Title: Gallus gallus RIDA Reactive intermediate imine deaminase A homolog

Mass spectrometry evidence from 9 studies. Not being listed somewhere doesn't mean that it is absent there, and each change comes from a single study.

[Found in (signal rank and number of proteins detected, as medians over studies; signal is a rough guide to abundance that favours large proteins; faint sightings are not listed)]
• liver	#100 of 3300 (2 studies)
• chondrogenic micromass culture	#1900 of 5900 (1 study)
• midbrain	#1900 of 5800 (1 study)
• DT40 cells	#2200 of 5100 (2 studies, 2100 to 2400)
• brain	#2700 of 6300 (1 study)
• bursa of Fabricius (Gallus gallus with Reticuloendotheliosis virus)	#2600 of 5600 (1 study)

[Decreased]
• blood plasma of Ross 308 broiler chickens; resilient vs susceptible birds, 48 h after H7N1 HPAIV infection: quantified only in susceptible 48 h (n=2)
• chondrogenic micromass cultures from chicken embryonic limb bud chondroprogenitor cells; day 15 vs day 1 of chondrogenic culture: 2.7× (n=3)